**JEQ12_015565 (Glycine--tRNA ligase) in Ovis aries**

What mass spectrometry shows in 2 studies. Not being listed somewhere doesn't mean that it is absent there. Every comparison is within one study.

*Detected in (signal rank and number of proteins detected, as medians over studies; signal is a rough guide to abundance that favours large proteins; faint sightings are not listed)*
liver [#1300 of 4800 (1 study)]

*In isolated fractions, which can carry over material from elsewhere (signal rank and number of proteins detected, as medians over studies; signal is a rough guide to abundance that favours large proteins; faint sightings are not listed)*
amniotic epithelial cells, culture medium [#220 of 2400 (1 study)]
amniotic epithelial cells, microvesicle-depleted culture medium [#240 of 2100 (1 study)]